Title: CELE_T16G1.4 – CHK kinase-like domain-containing protein, Caenorhabditis elegans [Q9XUP7]

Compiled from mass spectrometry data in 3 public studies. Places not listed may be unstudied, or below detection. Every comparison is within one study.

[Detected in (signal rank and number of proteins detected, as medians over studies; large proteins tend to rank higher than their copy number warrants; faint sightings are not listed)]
* young adult — no. 2300 of 4900 (1 study)
* whole animal — no. 2200 of 4300 (1 study)

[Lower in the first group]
* added Sip1 vs no added chaperone, in soluble fraction of lysate from non-synchronized hsp-17 deletion Caenorhabditis elegans heated at 37 °C: 1.5x (n=4)

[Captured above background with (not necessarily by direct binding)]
* Sip1 pull-down vs pre-immune serum control, at 37 °C, in antiserum co-immunoprecipitations from lysate of mixed-stage Caenorhabditis elegans worms: 2.8x (n=3)